== RNF213 (E3 ubiquitin-protein ligase RNF213), Macaca mulatta ==

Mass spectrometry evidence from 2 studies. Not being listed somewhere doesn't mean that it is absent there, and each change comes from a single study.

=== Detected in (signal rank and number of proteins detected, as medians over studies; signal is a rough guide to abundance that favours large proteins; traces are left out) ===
  seminal plasma — rank 970 of 1600 (1 study)
  spleen — rank 2100 of 6400 (1 study)
  cecum — rank 2300 of 6500 (1 study)
  stomach — rank 2700 of 6600 (1 study)
  thymus — rank 3500 of 6800 (1 study)
  lung — rank 4200 of 6200 (1 study)
  duodenum — rank 4100 of 5900 (1 study)